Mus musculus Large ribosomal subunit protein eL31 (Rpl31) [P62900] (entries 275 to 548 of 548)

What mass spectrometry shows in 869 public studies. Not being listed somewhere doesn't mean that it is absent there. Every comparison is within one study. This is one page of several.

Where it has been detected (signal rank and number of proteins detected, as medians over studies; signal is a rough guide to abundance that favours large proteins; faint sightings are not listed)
- aorta | no. 890 of 3600 (5 studies, 520 to 1300)
- blood plasma | no. 630 of 1700 (2 studies, 530 to 720)
- cochlea | no. 580 of 1500 (1 study)
- heart | no. 930 of 3700 (33 studies, middle half 540 to 1100)
- sublingual gland | no. 960 of 3900 (1 study)
- lymph node T cells | no. 1300 of 7000 (1 study)
- thalamus | no. 1500 of 8800 (1 study)
- aortic arch | no. 690 of 1900 (2 studies, 340 to 1000)
- brain | no. 1100 of 5100 (43 studies, middle half 770 to 1500)
- B16 cells | no. 1200 of 5600 (1 study)
- hippocampal slice culture | no. 670 of 1800 (1 study)
- cortical astrocytes | no. 1000 of 3900 (2 studies, 540 to 1500)
- extensor digitorum longus muscle | no. 940 of 3400 (2 studies, 810 to 1100)
- late 1-cell embryo | no. 1200 of 5200 (2 studies, 300 to 2100)
- cone photoreceptors | no. 550 of 1100 (1 study)
- left atrium | no. 1200 of 5300 (2 studies, 850 to 1500)
- superior mesenteric artery | no. 810 of 2400 (1 study)
- cortico-hippocampal neurons | no. 1000 of 3800 (1 study)
- circle of Willis | no. 1000 of 4000 (1 study)
- peripheral nerve | no. 900 of 2900 (1 study)
- tendon | no. 740 of 1900 (2 studies, 120 to 1400)
- muscle satellite cells | no. 880 of 2700 (1 study)
- hippocampal graft (Homo sapiens with Mus musculus) | no. 1500 of 7600 (1 study)
- cortex | no. 790 of 2100 (4 studies, 400 to 1100)
- nucleus accumbens | no. 1000 of 3600 (2 studies, 920 to 1200)
- synovial fluid | no. 780 of 2000 (1 study)
- lens fiber cells | no. 850 of 2300 (1 study)
- large intestine | no. 1500 of 7300 (1 study)
- NCU10K cells | no. 1100 of 3600 (1 study)
- inhibitory forebrain neurons | no. 1100 of 3800 (1 study)
- right atrium | no. 1400 of 5500 (2 studies, 1200 to 1500)
- striatum | no. 1300 of 4700 (11 studies, middle half 820 to 1800)
- cortical neurons (Mus musculus with West Nile virus) | no. 1300 of 4800 (1 study)
- cerebral cortex | no. 1300 of 4400 (16 studies, middle half 900 to 1600)
- 2-cell embryo | no. 820 of 1800 (2 studies, 770 to 880)
- spinal cord neural stem cells | no. 1400 of 5400 (1 study)
- ventral tegmental area | no. 1100 of 3200 (1 study)
- cortical cultures | no. 1000 of 2700 (2 studies, 500 to 1500)
- diaphragm | no. 1600 of 6100 (1 study)
- MH22a cells | no. 1600 of 6300 (1 study)
- urine | no. 900 of 2000 (1 study)
- heart infarct border zone | no. 1100 of 2900 (1 study)
- cardiomyocytes | no. 880 of 1800 (3 studies, 350 to 1000)
- forebrain | no. 1400 of 4700 (2 studies, 1200 to 1700)
- medial prefrontal cortex | no. 1000 of 2400 (1 study)
- 1-cell embryo | no. 960 of 2000 (2 studies, 810 to 1100)
- spleen T cells | no. 1300 of 3300 (1 study)
- sperm | no. 1500 of 4200 (3 studies, 750 to 1600)
- dentate gyrus | no. 1400 of 3800 (2 studies, 270 to 2500)
- pulmonary artery smooth muscle cells | no. 1100 of 2200 (1 study)
- monocytic MDSCs | no. 1000 of 1900 (1 study)
- lung neutrophils | no. 1500 of 4000 (2 studies, 1200 to 1800)
- cecal contents (microbial community with Mus musculus) | no. 1000 of 1800 (1 study)
- late 2-cell embryo | no. 1800 of 5200 (2 studies, 440 to 3200)
- E0771 cells | no. 2000 of 6000 (1 study)
- alveolar type 2 cells | no. 1600 of 3700 (1 study)
- podocytes | no. 2000 of 5500 (2 studies, 440 to 3500)
- flexor digitorum brevis muscle | no. 1100 of 1700 (1 study)
- cerebrospinal fluid | no. 1400 of 2500 (2 studies, 1200 to 1500)
- lung fibroblasts | no. 2400 of 7100 (1 study)
- midbrain | no. 2100 of 5100 (1 study)
- MIN6 cells | no. 2700 of 8300 (1 study)
- germinal vesicle oocytes | no. 1900 of 3800 (2 studies, 630 to 3200)
- glomeruli | no. 3100 of 9700 (1 study)
- mixed forebrain culture | no. 1800 of 3300 (1 study)
- ML-1 cells | no. 2700 of 7000 (1 study)
- gonadal adipose tissue | no. 2600 of 6400 (1 study)
- cortical cultures (Mus musculus with Human alphaherpesvirus 1) | no. 2200 of 4100 (1 study)
- liver endothelial cells | no. 2400 of 4100 (1 study)
- nucleus pulposus | no. 2700 of 4300 (1 study)
- mini-oocytes | no. 3800 of 6000 (1 study)

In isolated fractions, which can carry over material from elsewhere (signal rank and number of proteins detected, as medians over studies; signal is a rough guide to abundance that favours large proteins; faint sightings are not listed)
- forebrain, ribosome-enriched fraction | no. 5 of 400 (1 study)
- stem cells, chromatin | no. 21 of 4300 (1 study)
- frontal cortex, synaptosomes | no. 31 of 3000 (1 study)
- neocortex, polysomes | no. 39 of 2000 (1 study)
- neocortex, 80S ribosomes | no. 44 of 2200 (1 study)
- embryonic stem cells, mitotic chromosomes | no. 60 of 3100 (1 study)
- RAW264.7 cells, exosomes | no. 31 of 790 (1 study)
- C2C12 cells, cytoplasm | no. 93 of 6900 (1 study)
- leptotene/zygotene spermatocytes, chromatin | no. 53 of 1700 (1 study)
- mesothelial cells, cytosol | no. 89 of 4200 (1 study)
- embryonic stem cells, acid-extracted histones | no. 49 of 1200 (1 study)
- pachytene/diplotene/diakinesis spermatocytes, chromatin | no. 67 of 2000 (1 study)
- hepatic stellate cells, cytosol | no. 84 of 3100 (1 study)
- small intestinal epithelial cells, cytosol | no. 110 of 4900 (1 study)
- bone marrow, cytoplasm | no. 140 of 7300 (1 study)
- cortical neuron soma, soma | no. 130 of 5800 (1 study)
- MC3T3-E1 cells, matrix vesicles | no. 72 of 1600 (1 study)
- GT1-7 cells, mitochondria | no. 100 of 3400 (1 study)
- B16-F10 cells, protein aggregates | no. 66 of 1400 (1 study)
- Neuro-2a cells, soluble fraction | no. 65 of 1300 (1 study)
- liver, nuclear extract | no. 160 of 6500 (1 study)
- GT1-7 cells, light organelle pellet | no. 120 of 3500 (1 study)
- pancreatic islets, culture medium | no. 21 of 110 (1 study)
- C2C12 cells, nucleus | no. 170 of 5800 (1 study)
- bone marrow-derived dendritic cells, phagosomes | no. 110 of 2300 (1 study)
- mesothelial cells, membranes | no. 170 of 6000 (1 study)
- embryonic stem cells, ribosome-associated proteins | no. 61 of 730 (1 study)
- hepatic stellate cells, membranes | no. 140 of 3900 (1 study)
- embryonic tissues, ribosomes | no. 61 of 570 (1 study)
- pancreas, peptide fraction (molecular weight cut-off filtrate) | no. 61 of 510 (1 study)
- small intestinal epithelial cells, membranes | no. 230 of 6400 (1 study)
- kidney, nuclear extract | no. 240 of 7200 (1 study)
- brain, pericentric heterochromatin | no. 180 of 2800 (1 study)
- cancer-associated fibroblasts, culture medium | no. 200 of 3400 (1 study)
- embryonic stem cells, nucleus | no. 230 of 4200 (3 studies, 180 to 380)
- embryonic stem cells, cytosol | no. 210 of 3300 (1 study)
- liver, mitochondria | no. 190 of 2400 (3 studies, 42 to 500)
- embryonic stem cells, ribosome pellet | no. 100 of 730 (1 study)
- iKras PDAC cells, RNA-bound proteins (OOPS interface) | no. 180 of 2200 (1 study)
- pluripotent stem cells, chromatin | no. 290 of 5600 (1 study)
- brain microvessels, microvascular fragments | no. 380 of 9100 (1 study)
- cerebral cortex, cytosol | no. 360 of 8200 (1 study)
- embryonic stem cells, chromatin | no. 240 of 3500 (4 studies, 46 to 390)
- liver, pericentric heterochromatin | no. 200 of 2100 (1 study)
- inferior colliculus, synaptosome-enriched P2 fraction | no. 310 of 4700 (1 study)
- liver, ribosomes | no. 76 of 280 (1 study)
- kidney, ribosomes | no. 84 of 310 (1 study)
- RAW264.7 cells, phagosomes | no. 250 of 2800 (1 study)
- splenic dendritic cells, intracellular compartment | no. 190 of 1500 (1 study)
- J774 macrophages, light membranes | no. 270 of 3100 (1 study)
- RAW264.7 cells, extracellular vesicles | no. 150 of 930 (1 study)
- hippocampus, cytosol | no. 450 of 7800 (1 study)
- brain, extracellular vesicles | no. 240 of 2300 (2 studies, 180 to 310)
- liver, nucleus | no. 280 of 2800 (1 study)
- E0771 LM2 cells, plasma membrane | no. 310 of 3300 (1 study)
- pancreas, extracellular matrix-enriched fraction | no. 190 of 1200 (1 study)
- macrophages, ribosomes | no. 210 of 1400 (1 study)
- cytotoxic T cells, culture medium | no. 180 of 1000 (1 study)
- brain, nucleus | no. 310 of 3100 (1 study)
- skeletal muscle, insoluble fraction | no. 240 of 1800 (1 study)
- cortical neurons, membranes | no. 260 of 1900 (1 study)
- brown adipocytes, mitochondria | no. 340 of 3200 (1 study)
- brain, peptide fraction (molecular weight cut-off filtrate) | no. 150 of 630 (1 study)
- bone marrow, membranes | no. 580 of 8500 (1 study)
- liver, membranes | no. 380 of 3500 (1 study)
- bone marrow neutrophils, neutrophil extracellular traps | no. 440 of 4600 (1 study)
- spinal cord, insoluble fraction | no. 400 of 3800 (1 study)
- tail tendon, high salt/SDS extract | no. 220 of 1100 (1 study)
- liver, cytoplasm | no. 530 of 6600 (1 study)
- tail tendon, soluble fraction | no. 330 of 2600 (1 study)
- liver, post-nuclear supernatant | no. 420 of 3800 (1 study)
- heart, membranes | no. 360 of 2700 (1 study)
- Neuro-2a cells, insoluble fraction | no. 200 of 800 (1 study)
- lung, nuclear extract | no. 600 of 7400 (1 study)
- heart, decellularized extracellular matrix | no. 360 of 2600 (1 study)
- testis, 80S ribosomes | no. 270 of 1400 (1 study)
- lung, soluble fraction | no. 310 of 1900 (1 study)
- skeletal muscle, soluble fraction | no. 420 of 3100 (1 study)
- Engelbreth-Holm-Swarm sarcoma, extracellular matrix | no. 330 of 1600 (1 study)
- embryonic fibroblasts, membranes | no. 510 of 3700 (1 study)
- retina outer nuclear layer, outer nuclear layer | no. 480 of 3200 (1 study)
- retina, membranes | no. 550 of 4200 (1 study)
- retina photoreceptor segments, photoreceptor segments | no. 470 of 3000 (1 study)
- embryonic fibroblasts, chromatin gradient fraction 2 | no. 380 of 1900 (1 study)
- heart, mitochondria | no. 380 of 2000 (1 study)
- embryonic fibroblasts, chromatin gradient fraction 3 | no. 280 of 990 (1 study)
- C2C12 myotubes, culture medium | no. 320 of 1200 (1 study)
- hippocampus, synaptosomes | no. 840 of 8100 (1 study)
- intestinal organoids, mitochondria | no. 490 of 2700 (1 study)
- splenic dendritic cells, plasma membrane | no. 360 of 1400 (1 study)
- dental epithelium, nucleus | no. 440 of 2000 (1 study)
- cerebral cortex, synaptosomes | no. 900 of 8100 (1 study)
- brain and spinal cord, myelin | no. 670 of 4400 (1 study)
- pancreas, soluble fraction | no. 670 of 4000 (1 study)
- embryonic fibroblasts, chromatin gradient fraction 4 | no. 460 of 1900 (1 study)
- embryonic stem cells, nuclear extract | no. 670 of 3800 (1 study)
- primary hepatocytes, insoluble fraction | no. 510 of 2200 (1 study)
- bone marrow neutrophils, neutrophil extracellular traps (Mus musculus with SFTS virus) | no. 710 of 4200 (1 study)
- lung, insoluble fraction | no. 490 of 2000 (1 study)
- T-cell blasts, T-cell immunological synaptosomes | no. 680 of 3300 (1 study)
- primary hepatocytes, culture medium | no. 650 of 2900 (1 study)
- liver, extracellular matrix | no. 660 of 2800 (1 study)
- MH-S cells, extracellular vesicles | no. 820 of 4300 (1 study)
- iKras PDAC cells, OOPS organic phase | no. 670 of 2600 (1 study)
- 9091 pancreatic cancer cells, culture medium | no. 730 of 2700 (1 study)
- heart left ventricle, soluble fraction | no. 1100 of 5500 (1 study)
- prefrontal cortex, synaptic membranes | no. 780 of 3100 (1 study)
- brown adipose tissue, mitochondria | no. 940 of 4300 (1 study)
- hippocampus, P2 membrane fraction | no. 800 of 2900 (1 study)
- T-cell blasts, exosomes | no. 840 of 3100 (1 study)
- brain endothelial cells, extracellular vesicles | no. 1200 of 4900 (1 study)
- gonadal white adipocytes, culture medium | no. 1500 of 6900 (1 study)
- cortical neuron neurites, neurites | no. 1300 of 4500 (1 study)

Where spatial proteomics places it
- ribosome | kidney, liver, tibialis anterior muscle

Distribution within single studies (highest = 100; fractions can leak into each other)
- blastocyst 100, morula 66, metaphase II oocytes 28, 1-cell embryo 26, down to 4-cell embryo 12
- left ventricle 100, right ventricle 84, left atrium 49, right atrium 33
- liver 100, kidney 75, brain 44
- thymus 100, spleen 77, lung 36, kidney 11
- blastocyst 100, morula 98, 8-cell embryo 56, late 1-cell embryo 42, down to late 2-cell embryo 28
- muscle-tendon junction 100, skeletal muscle 91, tendon 47
- liver 100, kidney 55, brain 35
- liver 100, small intestine 82, bone marrow 67, spleen 59, down to skeletal muscle 13
- paw skin 100, dorsal root ganglion 84, dorsal spinal cord 28, sciatic nerve 25
- fractions of neural stem cells: cytosol 100, whole 55, nucleus 26
- fractions of 4T1 cells: 2800 g pellet 100, large extracellular vesicles 44, small extracellular vesicles 39, blebbisomes 11, down to motile vesicles 1

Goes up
- 8-cell embryo vs 4-cell embryo — mouse oocytes and preimplantation embryos — 1.7× (n=3)
- high-fat diet vs normal chow diet — aorta arch of adult male Ldlr-/- mice — 1.8× (n=5)
- high-fat diet vs regular chow diet, 3 months — aorta of Ldlr-deficient mice — 1.8× (n=4)
- high-fat diet vs regular chow diet, 6 months — aorta of Ldlr-deficient mice — 3× (n=4)
- LPS + IL-4 stimulation vs naive — primary B cells from mouse lymph nodes, activated in culture — 4.6× (n=3)
- activated vs naive — primary B cells from mouse lymph nodes — 3.6× (n=3)
- LPS and IL-4 (24 h) vs naive — CD19+ B cells sorted from lymph nodes of adult C57BL/6 mice — 2.9× (n=3)
- anti-CD40 (40 h) vs naive — B cells purified from lymph nodes of adult C57BL/6 mice — 1.9× (n=3)
- anti-CD40 + IL-4 (40 h) vs naive — B cells purified from lymph nodes of adult C57BL/6 mice — 2.1× (n=3)
- anti-IgM (40 h) vs naive — B cells purified from lymph nodes of adult C57BL/6 mice — 2.9× (n=3)
- anti-IgM + anti-CD40 (40 h) vs naive — B cells purified from lymph nodes of adult C57BL/6 mice — 2.9× (n=3); this study has 2 more such comparisons
- blastocyst vs full-grown oocyte — blastocysts from C57BL/6J female x PWK/PhJ male mice, cultured in vitro from 8-cell embryos vs full-grown oocytes of C57BL/6J female mice — 4.2× (n=2)
- neonatal vs normal-hearing adult — cochleae of male BALB/c mice vs cochleae of adult male BALB/c mice — quantified only in Neonate (n=3)
- RAPIDASH eluate vs sucrose cushion pellet — ribosome-associated proteins enriched by RAPIDASH from mouse E14 embryonic stem cells vs ribosome-containing sucrose cushion pellet from mouse E14 embryonic stem cells — 1.7× (n=3)
- Bud23 knockout (Mck-Cre) vs Cre-negative littermate control — hearts of 26-day-old Bud23 fl/fl mice — 1.5× (n=3)
- heterozygous Chchd10 mutant knock-in vs wild type — heart tissue of mice — 1.5× (n=4)
- transverse aortic constriction (7 days) vs sham surgery (7 days) — heart tissue of adult mice — 1.4× (n=4)
- LPS (6 h) vs untreated, in MARCKS knockout cells — immortalized mouse macrophages with CRISPR MARCKS knockout — 1.7× (n=3)
- LPS (24 h) vs untreated, in MARCKS knockout cells — immortalized mouse macrophages with CRISPR MARCKS knockout — 1.5× (n=3)
- Coxiella burnetii infection vs uninfected — extracellular vesicles from J774 mouse macrophage cultures — 2×
- hepatocyte Tsc1 knockout with RagA GTP vs wild type — livers of adult female mice after 24 h fasting — 1.3× (n=4)
- APP NL-G-F knock-in vs wild type, 12 months old — CD11b-positive microglia isolated from cerebrum of mice — 1.9× (n=3)
- morula vs 8-cell embryo — mouse oocytes and pre-implantation embryos, zona pellucida removed — 3.4× (n=2)
- morula vs 8-cell embryo — mouse oocytes and preimplantation embryos — 1.6× (n=3)
- 24 h activation with anti-CD3/CD28 vs resting, young mice — naive CD4+ T cells purified from spleens of mice — 1.8× (n=3)
- DMXAA (4 h) vs DMSO — serum-free conditioned medium of mouse RAW264.7 macrophage cells — 2× (n=3)
- Pkp2 conditional knockout vs control — right ventricle of mice — 1.4× (n=5)
- round spermatids vs late diplotene spermatocytes — sorted male germ cells from mouse testis — 3.5× (n=3)
- homozygous R349P desmin knock-in vs wild type, type IIa fibers — laser-microdissected type IIa fibers of soleus and tibialis anterior muscle from mice — 2.2× (n=3)
- early diplotene vs late pachytene spermatocytes — sorted male germ cells from mouse testis — 3.5× (n=3)
- activated (CD11a-positive) vs control (CD11a-negative) CD4+ T cells, in P2rx7 knockout mice — flow-sorted splenic CD4+ T cells from Plasmodium chabaudi-infected mice at day 6 of infection — 1.8× (n=3)
- smooth muscle-specific LRP1 knockout vs wild type — superior mesenteric artery of 14-week-old mice — 1.6× (n=4)
- corneal abrasion (18 h) vs basal, in Pax6+/+ mice — tears of adult female mice — 2× (n=5)

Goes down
- low-quality vs standard-quality feeder layer, medium at 6 h — conditioned medium of lethally irradiated mouse 3T3-J2 fibroblast feeder cells — 3.3× (n=3)
- low-quality vs standard-quality feeder layer, medium at 16 h — conditioned medium of lethally irradiated mouse 3T3-J2 fibroblast feeder cells — 1.6× (n=3)
- trametinib plus nintedanib (3 days) vs untreated — secreted proteins in concentrated culture supernatant of mouse 9091 pancreatic cancer cells — 1.8× (n=3)
- 5 days after Trypanosoma brucei brucei infection vs before infection, in haptoglobin-knockout mice — blood plasma of haptoglobin-knockout mice — 6.7× (n=4)
- 4 weeks vs 1 week of age — brain of C57BL/6J mice — 1.8× (n=9)
- 2i + LIF medium vs serum + LIF medium — chromatin purified by SPACE from 46C mouse embryonic stem cells — 1.6× (n=2)
- Rbm20 R636Q knock-in vs wild type — NP-40 soluble fraction of left ventricles of 14-17 week old mice — 1.5× (n=6)
- day 4 neutrophils vs day 0 progenitors, control cells — neutrophils differentiated from mouse Hoxb8 cells for 4 days vs mouse Hoxb8 cell-derived progenitors, before differentiation — 2.1× (n=3)
- K6W-Ub transgenic vs wild type, at postnatal day 1 — whole lenses of postnatal day 1 C57BL/6J mice — 1.3× (n=3)
- Western diet with sugar water vs low-fat control diet — liver of adult male B6129SF1/J mice — 3.3× (n=10)
- hepatocyte-specific Atg7 knockout vs control — cytoplasmic fraction of livers from 3-month-old C57BL/6 mice — 1.6×
- day 21 vs day 7 of osteogenic differentiation — matrix vesicles isolated from extracellular matrix of MC3T3-E1 mouse osteoblast cultures — 4.4× (n=3)
- E17 vs E15.5 — polysome fraction from neocortex of CD-1 mice — 1.6× (n=3)
- 24 h 2D culture of primary hepatocytes vs whole liver — primary hepatocytes isolated from liver of adult male C57BL/6NTac mice and 2D-cultured vs liver of adult male C57BL/6NTac mice — 2.4× (n=8)
- IFN-γ activation vs resting — phagosomes isolated from RAW264.7 mouse macrophages — 2.8× (n=3)
- AdipoR1 knockout vs wild type — neural retina of mice — 1.6× (n=6)
- p300/CBP double knockout (day 5) vs wild type — tibialis anterior skeletal muscle of adult mice — 1.4× (n=3)
- old vs young — back skin of mice — 1.6× (n=4)
- zygotene vs leptotene spermatocytes — sorted male germ cells from mouse testis — 1.6× (n=3)

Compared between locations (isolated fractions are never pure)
- MoVes vs small EVs — extracellular vesicles from mouse 4T1 breast cancer cells — 35× lower (n=3)
- MoVes vs large EVs — extracellular vesicles from mouse 4T1 breast cancer cells — 53× lower (n=3)
- brain capillary fraction vs whole brain lysate — Mus musculus — 1.9× higher (n=4)
- GFP-positive interneurons vs GFP-negative cells, both sham — Mus musculus — 2.2× higher (n=6)
- dorsal spinal cord vs dorsal root ganglia — Mus musculus — 3× lower (n=6)
- kidney vs brain — Mus musculus — 1.5× higher (n=2)
- kidney vs liver, ZT4 — Mus musculus nuclear extract — 1.7× lower (n=3)
- kidney vs liver, ZT7 — Mus musculus nuclear extract — 2.3× lower (n=3)
- kidney vs liver, ZT10 — Mus musculus nuclear extract — 2.1× lower (n=3)
- liver vs brain — Mus musculus — 2.3× higher (n=2)
- liver vs brain — Mus musculus — 2.8× higher (n=2)
- lung vs liver, ZT7 — Mus musculus nuclear extract — 4.4× lower (n=3)
- lung vs liver, ZT10 — Mus musculus nuclear extract — 3.7× lower (n=3)
- nucleus vs whole cell input — mouse neural stem cells — 2.1× lower (n=4)
- nucleus vs cytosol — mouse neural stem cells — 3.9× lower (n=4)
- sorted mast cells vs total peritoneal exudate cells — Mus musculus — 2.3× lower (n=6)
- pDC vs cDC1 — Mus musculus — 1.6× lower (n=4)
- right atrium vs right ventricle — heart tissue of mice — 2.6× lower (n=3)
- TIS vs parental cell lysate — Mus musculus T-cell blasts — 5× lower (n=3)
- exosomes vs parental cell lysate — Mus musculus T-cell blasts — 1.8× lower (n=3)
- exosomes vs parental cell lysate — Mus musculus T-cell blasts — 2.9× lower (n=3)
- tendon vs central muscle — soleus muscle of mice, dissected into parts — 2× lower (n=4)
- tendon vs muscle-tendon junction — soleus muscle of mice, dissected into parts — 2.1× lower (n=4)

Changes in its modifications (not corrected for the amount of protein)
- S98 phosphorylation (P62900): JAK2 V617F vs wild-type JAK2, both untreated — mouse Ba/F3 pro-B cells expressing JAK2 — 1.8× lower (n=4)
- S98 phosphorylation (P62900): ruxolitinib and EPO vs EPO alone, wild-type JAK2 — mouse Ba/F3 pro-B cells expressing JAK2 — 1.7× lower (n=4)
- Y103 phosphotyrosine (P62900): Fgfr2 lacking exon 18 vs full-length Fgfr2 — mouse NMuMG mammary epithelial cells stably expressing the indicated construct — 4× higher (n=3)